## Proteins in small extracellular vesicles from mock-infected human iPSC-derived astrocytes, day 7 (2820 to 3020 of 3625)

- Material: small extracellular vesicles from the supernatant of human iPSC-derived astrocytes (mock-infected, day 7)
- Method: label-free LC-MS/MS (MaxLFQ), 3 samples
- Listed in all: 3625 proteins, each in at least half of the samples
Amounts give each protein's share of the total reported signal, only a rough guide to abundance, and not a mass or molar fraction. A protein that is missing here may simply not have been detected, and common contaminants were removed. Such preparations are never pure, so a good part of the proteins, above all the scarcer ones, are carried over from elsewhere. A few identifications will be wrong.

- UBE2H (Ubiquitin-conjugating enzyme E2 H): 7.4 ppm
- ACYP2 (Acylphosphatase-2): 7.4 ppm
- RAB3GAP2 (Rab3 GTPase-activating protein non-catalytic subunit): 7.4 ppm, detected in 2 of 3, usual location: cytoplasm and endoplasmic reticulum
- SUCLG2 (Succinate--CoA ligase [GDP-forming] subunit beta, mitochondrial): 7.4 ppm, detected in 2 of 3, usual location: mitochondrion
- EIF4A3 (Eukaryotic initiation factor 4A-III): 7.4 ppm, detected in 2 of 3, usual location: nucleus and cytoplasm
- TMEM106B (Transmembrane protein 106B): 7.4 ppm, usual location: late endosome membrane and lysosome
- NTNG1 (Netrin-G1): 7.4 ppm, detected in 2 of 3, usual location: cell membrane
- WASHC4 (WASH complex subunit 4): 7.4 ppm, detected in 2 of 3, usual location: early endosome
- GLMN (Glomulin): 7.3 ppm
- SORBS3 (Vinexin): 7.3 ppm, usual location: cell junction and cytoplasm
- TNPO2 (Transportin-2): 7.3 ppm, usual location: cytoplasm and nucleus
- PLPP1 (Phospholipid phosphatase 1): 7.3 ppm, usual location: cell membrane and apical cell membrane
- MDGA1 (MAM domain-containing glycosylphosphatidylinositol anchor protein 1): 7.3 ppm, detected in 2 of 3, usual location: cell membrane
- SYNE2 (Nesprin-2): 7.3 ppm, detected in 2 of 3, usual location: nucleus and sarcoplasmic reticulum membrane
- STK26 (Serine/threonine-protein kinase 26): 7.3 ppm, detected in 2 of 3, usual location: cytoplasm and Golgi
- GNPNAT1 (Glucosamine 6-phosphate N-acetyltransferase): 7.3 ppm, usual location: Golgi and endosome membrane
- RRAD (GTP-binding protein RAD): 7.3 ppm, usual location: cell membrane
- RPAP3 (RNA polymerase II-associated protein 3): 7.3 ppm
- IVD (Isovaleryl-CoA dehydrogenase, mitochondrial): 7.3 ppm, detected in 2 of 3, usual location: mitochondrion
- DMBT1 (Scavenger receptor cysteine-rich domain-containing protein DMBT1): 7.3 ppm, detected in 2 of 3, usual location: secreted
- SEC23IP (SEC23-interacting protein): 7.3 ppm, detected in 2 of 3, usual location: cytoplasmic vesicle and copii-coated vesicle membrane
- BCAP29 (B-cell receptor-associated protein 29): 7.3 ppm, detected in 2 of 3, usual location: endoplasmic reticulum
- LNPK (Endoplasmic reticulum junction formation protein lunapark): 7.3 ppm, detected in 2 of 3, usual location: endoplasmic reticulum
- ITM2C (Integral membrane protein 2C): 7.2 ppm, usual location: lysosome and cell membrane
- SF3B5 (Splicing factor 3B subunit 5): 7.2 ppm, detected in 2 of 3, usual location: nucleus
- CEP170 (Centrosomal protein of 170 kDa): 7.2 ppm, usual location: cytoplasm and cytoskeleton
- RGS20 (Regulator of G-protein signaling 20): 7.2 ppm, usual location: membrane and nucleus
- PSEN1 (Presenilin-1): 7.2 ppm, usual location: endoplasmic reticulum and Golgi
- SSU72 (RNA polymerase II subunit A C-terminal domain phosphatase SSU72): 7.2 ppm, detected in 2 of 3, usual location: nucleus and cytoplasm
- MIF4GD (MIF4G domain-containing protein): 7.2 ppm, usual location: cytoplasm and nucleus
- SEMA6A (Semaphorin-6A): 7.1 ppm, detected in 2 of 3, usual location: cell membrane
- LPAR1 (Lysophosphatidic acid receptor 1): 7.1 ppm, usual location: cell surface and cell membrane
- FAM3C (Protein FAM3C): 7.1 ppm, detected in 2 of 3, usual location: secreted and cytoplasmic vesicle
- TGFBI (Transforming growth factor-beta-induced protein ig-h3): 7.1 ppm, detected in 2 of 3, usual location: secreted and extracellular space
- FCHO2 (F-BAR domain only protein 2): 7.1 ppm, usual location: membrane and clathrin-coated pit
- CTBP1 (C-terminal-binding protein 1): 7.1 ppm, usual location: cytoplasm and nucleus
- HERC4 (Probable E3 ubiquitin-protein ligase HERC4): 7.1 ppm, usual location: cytoplasm and cytosol
- SMAD4 (Mothers against decapentaplegic homolog 4): 7.1 ppm, usual location: cytoplasm and nucleus
- MITD1 (MIT domain-containing protein 1): 7.1 ppm, usual location: late endosome membrane and midbody
- MOGS (Mannosyl-oligosaccharide glucosidase): 7.1 ppm, detected in 2 of 3, usual location: endoplasmic reticulum
- PDHB (Pyruvate dehydrogenase E1 component subunit beta, mitochondrial): 7.1 ppm, detected in 2 of 3, usual location: mitochondrion
- FMN2 (Formin-2): 7 ppm, detected in 2 of 3, usual location: cytoplasm and cytoskeleton
- PRKACB (cAMP-dependent protein kinase catalytic subunit beta): 7 ppm, usual location: cytoplasm and cell membrane
- STX10 (Syntaxin-10): 7 ppm, usual location: Golgi
- ATAT1 (Alpha-tubulin N-acetyltransferase 1): 7 ppm, usual location: cytoplasm and membrane
- BRCC3 (Lys-63-specific deubiquitinase BRCC36): 7 ppm, usual location: nucleus and cytoplasm
- HGH1 (Protein HGH1 homolog): 7 ppm
- GRN (Progranulin): 7 ppm, usual location: secreted and lysosome
- FAHD1 (Oxaloacetate tautomerase FAHD1, mitochondrial): 7 ppm, usual location: mitochondrion and cytoplasm
- CTTNBP2NL (CTTNBP2 N-terminal-like protein): 6.9 ppm, usual location: cell projection and lamellipodium
- PIEZO1 (Piezo-type mechanosensitive ion channel component 1): 6.9 ppm, detected in 2 of 3, usual location: endoplasmic reticulum and cell membrane
- EEFSEC (Selenocysteine-specific elongation factor): 6.9 ppm, usual location: cytoplasm and nucleus
- COASY (Bifunctional coenzyme A synthase): 6.9 ppm, usual location: cytoplasm and mitochondrion
- WASHC5 (WASH complex subunit 5): 6.9 ppm, usual location: cytoplasm and cytosol
- USP15 (Ubiquitin carboxyl-terminal hydrolase 15): 6.9 ppm, usual location: cytoplasm and nucleus
- OCRL (Inositol polyphosphate 5-phosphatase OCRL): 6.9 ppm, usual location: cytoplasmic vesicle and phagosome membrane
- OTUD7B (OTU domain-containing protein 7B): 6.9 ppm, usual location: cytoplasm and nucleus
- PDPK1/PDPK2P (3-phosphoinositide-dependent protein kinase 1): 6.9 ppm, usual location: cytoplasm and nucleus
- COL4A1 (Collagen alpha-1(IV) chain): 6.9 ppm, usual location: secreted and extracellular space
- BMPR1A (Bone morphogenetic protein receptor type-1A): 6.9 ppm, usual location: cell membrane and cell surface
- ABTB3 (Ankyrin repeat- and BTB/POZ domain-containing protein 3): 6.8 ppm, detected in 2 of 3, usual location: membrane
- CDCA3 (Cell division cycle-associated protein 3): 6.8 ppm, usual location: cytoplasm and cytosol
- WNK1 (Serine/threonine-protein kinase WNK1): 6.8 ppm, usual location: cytoplasm and nucleus
- MTM1 (Myotubularin): 6.8 ppm, usual location: cytoplasm and cell membrane
- NCEH1 (Neutral cholesterol ester hydrolase 1): 6.8 ppm, detected in 2 of 3, usual location: cell membrane and microsome
- VPS25 (Vacuolar protein-sorting-associated protein 25): 6.8 ppm, usual location: cytoplasm and endosome membrane
- SLITRK5 (SLIT and NTRK-like protein 5): 6.8 ppm, detected in 2 of 3, usual location: membrane
- CNOT3 (CCR4-NOT transcription complex subunit 3): 6.8 ppm, usual location: cytoplasm and nucleus
- VDAC3 (Non-selective voltage-gated ion channel VDAC3): 6.8 ppm, usual location: mitochondrion and membrane
- DCUN1D1 (DCN1-like protein 1): 6.8 ppm, usual location: nucleus and cytoplasm
- MDP1 (Magnesium-dependent phosphatase 1): 6.7 ppm
- FER (Tyrosine-protein kinase Fer): 6.7 ppm, usual location: cytoplasm and cytoskeleton
- SNRNP200 (U5 small nuclear ribonucleoprotein 200 kDa helicase): 6.7 ppm, detected in 2 of 3, usual location: nucleus
- SRSF9 (Serine/arginine-rich splicing factor 9): 6.7 ppm, usual location: nucleus
- PPFIA2 (Liprin-alpha-2): 6.7 ppm, usual location: cytoplasm and cell surface
- TRIM56 (E3 ubiquitin-protein ligase TRIM56): 6.7 ppm, usual location: cytoplasm
- SMAD2 (Mothers against decapentaplegic homolog 2): 6.7 ppm, usual location: cytoplasm and nucleus
- IQSEC1 (IQ motif and SEC7 domain-containing protein 1): 6.7 ppm, usual location: cytoplasm and nucleus
- UBAC1 (Ubiquitin-associated domain-containing protein 1): 6.7 ppm, usual location: cytoplasm
- ATXN2L (Ataxin-2-like protein): 6.7 ppm, usual location: membrane and cytoplasm
- TATDN1 (Deoxyribonuclease TATDN1): 6.6 ppm, detected in 2 of 3, usual location: nucleus
- XRN2 (5'-3' exoribonuclease 2): 6.6 ppm, detected in 2 of 3, usual location: nucleus and nucleolus
- DSP (Desmoplakin): 6.6 ppm, detected in 2 of 3, usual location: cell junction and desmosome
- UFD1 (Ubiquitin recognition factor in ER-associated degradation protein 1): 6.6 ppm, usual location: nucleus and cytoplasm
- CLASP2 (CLIP-associating protein 2): 6.6 ppm, usual location: cytoplasm and cytoskeleton
- TTC9 (Tetratricopeptide repeat protein 9A): 6.6 ppm, detected in 2 of 3
- CNNM4 (Metal transporter CNNM4): 6.6 ppm, usual location: cell membrane
- ARSA (Arylsulfatase A): 6.6 ppm, detected in 2 of 3, usual location: endoplasmic reticulum and lysosome
- CLINT1 (Clathrin interactor 1): 6.6 ppm, usual location: cytoplasm and perinuclear region
- BCL10 (B-cell lymphoma/leukemia 10): 6.6 ppm, usual location: cytoplasm and perinuclear region
- CYP1B1 (Cytochrome P450 1B1): 6.6 ppm, detected in 2 of 3, usual location: endoplasmic reticulum and microsome membrane
- YAP1 (Transcriptional coactivator YAP1): 6.6 ppm, usual location: cytoplasm and nucleus
- DCTD (Deoxycytidylate deaminase): 6.6 ppm
- HSPA12B (Heat shock 70 kDa protein 12B): 6.5 ppm
- ENY2 (Transcription and mRNA export factor ENY2): 6.5 ppm, usual location: nucleus and nucleoplasm
- MKRN2 (E3 ubiquitin-protein ligase makorin-2): 6.5 ppm, usual location: cytoplasm and nucleus
- DNAH8 (Dynein axonemal heavy chain 8): 6.5 ppm, detected in 2 of 3, usual location: cytoplasm and cytoskeleton
- ATE1 (Arginyl-tRNA--protein transferase 1): 6.5 ppm, usual location: nucleus and cytoplasm
- ISOC1 (Isochorismatase domain-containing protein 1): 6.5 ppm, detected in 2 of 3
- ME2 (NAD-dependent malic enzyme, mitochondrial): 6.5 ppm, detected in 2 of 3, usual location: mitochondrion
- VPS33A (Vacuolar protein sorting-associated protein 33A): 6.5 ppm, usual location: cytoplasmic vesicle and late endosome membrane
- SRPK1 (SRSF protein kinase 1): 6.5 ppm, usual location: cytoplasm and nucleus
- STK11 (Serine/threonine-protein kinase STK11): 6.5 ppm, detected in 2 of 3, usual location: nucleus and cytoplasm
- CCDC8 (Coiled-coil domain-containing protein 8): 6.5 ppm, usual location: cytoplasm and cytoskeleton
- BPNT2 (Golgi-resident adenosine 3',5'-bisphosphate 3'-phosphatase): 6.5 ppm, detected in 2 of 3, usual location: Golgi
- PDRG1 (p53 and DNA damage-regulated protein 1): 6.5 ppm, usual location: cytoplasm
- OLFML2A (Olfactomedin-like protein 2A): 6.4 ppm, usual location: secreted
- SUSD5 (Sushi domain-containing protein 5): 6.4 ppm, usual location: membrane
- SMC3 (Structural maintenance of chromosomes protein 3): 6.4 ppm, usual location: nucleus and chromosome
- ELMO1 (Engulfment and cell motility protein 1): 6.4 ppm, detected in 2 of 3, usual location: cytoplasm and cell membrane
- SDC1 (Syndecan-1): 6.4 ppm, usual location: membrane and secreted
- ACBD3 (Golgi resident protein GCP60): 6.4 ppm, usual location: Golgi and mitochondrion
- EVI5 (Ecotropic viral integration site 5 protein homolog): 6.4 ppm, usual location: nucleus and cytoplasm
- MEGF8 (Multiple epidermal growth factor-like domains protein 8): 6.4 ppm, usual location: membrane
- TSR1 (Pre-rRNA-processing protein TSR1 homolog): 6.4 ppm, detected in 2 of 3, usual location: nucleus and nucleolus
- NUDT1 (Oxidized purine nucleoside triphosphate hydrolase): 6.4 ppm, usual location: cytoplasm and cytosol
- ATP5PF (ATP synthase peripheral stalk subunit F6, mitochondrial): 6.4 ppm, detected in 2 of 3, usual location: mitochondrion
- PGAP6 (Post-GPI attachment to proteins factor 6): 6.4 ppm, detected in 2 of 3, usual location: cell membrane and lysosome
- BID (BH3-interacting domain death agonist): 6.4 ppm, usual location: cytoplasm and mitochondrion
- LRCH3 (DISP complex protein LRCH3): 6.4 ppm, usual location: cytoplasm
- MMS19 (MMS19 nucleotide excision repair protein homolog): 6.4 ppm, detected in 2 of 3, usual location: nucleus and cytoplasm
- NOMO2/NOMO1/NOMO3 (BOS complex subunit NOMO2): 6.4 ppm, detected in 2 of 3, usual location: endoplasmic reticulum
- EMC1 (ER membrane protein complex subunit 1): 6.4 ppm, detected in 2 of 3, usual location: endoplasmic reticulum
- LTBP3 (Latent-transforming growth factor beta-binding protein 3): 6.4 ppm, usual location: secreted and extracellular space
- GBA1 (Lysosomal acid glucosylceramidase): 6.4 ppm, detected in 2 of 3, usual location: lysosome
- SMARCE1 (SWI/SNF-related matrix-associated actin-dependent regulator of chromatin subfamily E member 1): 6.3 ppm, detected in 2 of 3, usual location: nucleus
- ARFGAP2 (ADP-ribosylation factor GTPase-activating protein 2): 6.3 ppm, usual location: cytoplasm and Golgi
- OSBPL8 (Oxysterol-binding protein-related protein 8): 6.3 ppm, usual location: endoplasmic reticulum and nucleus
- RTKN (Rhotekin): 6.3 ppm
- PSMF1 (Proteasome inhibitor PI31 subunit): 6.3 ppm, usual location: cytoplasm and endoplasmic reticulum
- SELENOF (Selenoprotein F): 6.3 ppm, usual location: endoplasmic reticulum
- RTN1 (Reticulon-1): 6.3 ppm, usual location: endoplasmic reticulum and Golgi
- TIAL1 (Nucleolysin TIAR): 6.3 ppm, detected in 2 of 3, usual location: nucleus and cytoplasm
- MALT1 (Mucosa-associated lymphoid tissue lymphoma translocation protein 1): 6.3 ppm, detected in 2 of 3, usual location: cytoplasm and perinuclear region
- TFCP2 (Alpha-globin transcription factor CP2): 6.3 ppm, usual location: nucleus
- RHOQ (Rho-related GTP-binding protein RhoQ): 6.3 ppm, usual location: cytoplasm and cell membrane
- MCM3 (DNA replication licensing factor MCM3): 6.2 ppm, usual location: nucleus and chromosome
- CRTAP (Cartilage-associated protein): 6.2 ppm, usual location: secreted and extracellular space
- DDX21 (Nucleolar RNA helicase 2): 6.2 ppm, detected in 2 of 3, usual location: nucleus and nucleolus
- ANKHD1 (Ankyrin repeat and KH domain-containing protein 1): 6.2 ppm, usual location: cytoplasm
- TIMM9 (Mitochondrial import inner membrane translocase subunit Tim9): 6.2 ppm, usual location: mitochondrion
- SPRY2 (Protein sprouty homolog 2): 6.2 ppm, detected in 2 of 3, usual location: cytoplasm and cytoskeleton
- TPR (Nucleoprotein TPR): 6.2 ppm, usual location: nucleus and nuclear pore complex
- TGFB3 (Transforming growth factor beta-3 proprotein): 6.2 ppm, usual location: secreted and extracellular space
- PHF6 (PHD finger protein 6): 6.2 ppm, usual location: nucleus and nucleolus
- PHF5A (PHD finger-like domain-containing protein 5A): 6.2 ppm, usual location: nucleus
- VAC14 (Protein VAC14 homolog): 6.2 ppm, detected in 2 of 3, usual location: endosome membrane and microsome membrane
- PTPN9 (Tyrosine-protein phosphatase non-receptor type 9): 6.2 ppm, detected in 2 of 3, usual location: cytoplasm
- FN3KRP (Ketosamine-3-kinase): 6.2 ppm
- C1QL1 (C1q-related factor): 6.2 ppm, detected in 2 of 3, usual location: secreted
- RIPOR2 (Rho family-interacting cell polarization regulator 2): 6.2 ppm, detected in 2 of 3, usual location: cytoplasm and cytoskeleton
- TRAP1 (Heat shock protein 75 kDa, mitochondrial): 6.2 ppm, detected in 2 of 3, usual location: mitochondrion
- GAB2 (GRB2-associated-binding protein 2): 6.1 ppm, usual location: cytoplasm and cell membrane
- UBE2F (NEDD8-conjugating enzyme UBE2F): 6.1 ppm
- ATXN2 (Ataxin-2): 6.1 ppm, detected in 2 of 3, usual location: cytoplasm
- LARP1 (La-related protein 1): 6.1 ppm, usual location: cytoplasm and cytoplasmic granule
- ASAP3 (Arf-GAP with SH3 domain, ANK repeat and PH domain-containing protein 3): 6.1 ppm, detected in 2 of 3, usual location: cytoplasm
- USP7 (Ubiquitin carboxyl-terminal hydrolase 7): 6.1 ppm, usual location: nucleus and cytoplasm
- GAS6 (Growth arrest-specific protein 6): 6.1 ppm, usual location: secreted
- LTBP2 (Latent-transforming growth factor beta-binding protein 2): 6.1 ppm, usual location: secreted and extracellular space
- ACAP2 (Arf-GAP with coiled-coil, ANK repeat and PH domain-containing protein 2): 6 ppm, usual location: cell membrane and endosome membrane
- DENND4C (DENN domain-containing protein 4C): 6 ppm, usual location: cytoplasmic vesicle membrane and cell membrane
- VTI1A (Vesicle transport through interaction with t-SNAREs homolog 1A): 6 ppm, usual location: cytoplasmic vesicle and Golgi
- STAU2 (Double-stranded RNA-binding protein Staufen homolog 2): 6 ppm, usual location: cytoplasm and nucleus
- CNNM3 (Metal transporter CNNM3): 6 ppm, usual location: cell membrane
- SYNPO (Synaptopodin): 6 ppm, usual location: cytoplasm and cytoskeleton
- ARFGAP3 (ADP-ribosylation factor GTPase-activating protein 3): 6 ppm, usual location: cytoplasm and Golgi
- MAPKAP1 (Target of rapamycin complex 2 subunit MAPKAP1): 6 ppm, detected in 2 of 3, usual location: cell membrane and endoplasmic reticulum
- CBL (E3 ubiquitin-protein ligase CBL): 6 ppm, usual location: cytoplasm and cell membrane
- BMP2 (Bone morphogenetic protein 2): 6 ppm, detected in 2 of 3, usual location: secreted
- LGR4 (Leucine-rich repeat-containing G-protein coupled receptor 4): 6 ppm, detected in 2 of 3, usual location: cell membrane
- NCAPH (Condensin complex subunit 2): 6 ppm, usual location: nucleus and cytoplasm
- PAPSS2 (Bifunctional 3'-phosphoadenosine 5'-phosphosulfate synthase 2): 6 ppm, detected in 2 of 3
- PPP6R2 (Serine/threonine-protein phosphatase 6 regulatory subunit 2): 5.9 ppm, usual location: cytoplasm
- KATNAL1 (Katanin p60 ATPase-containing subunit A-like 1): 5.9 ppm, usual location: cytoplasm and cytoskeleton
- NNT (NAD(P) transhydrogenase, mitochondrial): 5.9 ppm, detected in 2 of 3, usual location: mitochondrion
- RABL3 (Rab-like protein 3): 5.9 ppm, detected in 2 of 3
- CASP6 (Caspase-6): 5.9 ppm, usual location: cytoplasm and nucleus
- CYB5A (Cytochrome b5): 5.9 ppm, detected in 2 of 3, usual location: endoplasmic reticulum and microsome membrane
- UQCRH (Cytochrome b-c1 complex subunit 6, mitochondrial): 5.9 ppm, usual location: mitochondrion
- SDHA (Succinate dehydrogenase [ubiquinone] flavoprotein subunit, mitochondrial): 5.9 ppm, detected in 2 of 3, usual location: mitochondrion
- DHX36 (ATP-dependent DNA/RNA helicase DHX36): 5.9 ppm, usual location: nucleus and cytoplasm
- ZNF428 (Zinc finger protein 428): 5.8 ppm, detected in 2 of 3
- SLC27A1 (Long-chain fatty acid transport protein 1): 5.8 ppm, detected in 2 of 3, usual location: cell membrane and endomembrane system
- SCG2 (Secretogranin-2): 5.8 ppm, detected in 2 of 3, usual location: secreted
- SCRN3 (Secernin-3): 5.8 ppm
- PDHA1 (Pyruvate dehydrogenase E1 component subunit alpha, somatic form, mitochondrial): 5.8 ppm, detected in 2 of 3, usual location: mitochondrion
- ULBP3 (UL16-binding protein 3): 5.8 ppm, usual location: cell membrane
- PTPRD (Receptor-type tyrosine-protein phosphatase delta): 5.8 ppm, usual location: membrane
- RBSN (Rabenosyn-5): 5.8 ppm, usual location: cell membrane and early endosome membrane
- TRIP12 (E3 ubiquitin-protein ligase TRIP12): 5.8 ppm, usual location: nucleus and nucleoplasm
- NOP2 (28S rRNA (cytosine(4447)-C(5))-methyltransferase): 5.8 ppm, detected in 2 of 3, usual location: nucleus and nucleolus
- ITGA11 (Integrin alpha-11): 5.8 ppm, detected in 2 of 3, usual location: membrane
- ERGIC1 (Endoplasmic reticulum-Golgi intermediate compartment protein 1): 5.8 ppm, detected in 2 of 3, usual location: endoplasmic reticulum and Golgi
- CLPTM1 (Putative lipid scramblase CLPTM1): 5.7 ppm, usual location: membrane
- RNF41 (E3 ubiquitin-protein ligase NRDP1): 5.7 ppm
- TMED2 (Transmembrane emp24 domain-containing protein 2): 5.7 ppm, usual location: cytoplasmic vesicle membrane and cytoplasmic vesicle
- LRRC20 (Leucine-rich repeat-containing protein 20): 5.7 ppm, detected in 2 of 3
- P3H3 (Prolyl 3-hydroxylase 3): 5.7 ppm, usual location: endoplasmic reticulum
- ADO (2-aminoethanethiol dioxygenase): 5.7 ppm
- ARFGAP1 (ADP-ribosylation factor GTPase-activating protein 1): 5.7 ppm, detected in 2 of 3, usual location: cytoplasm and Golgi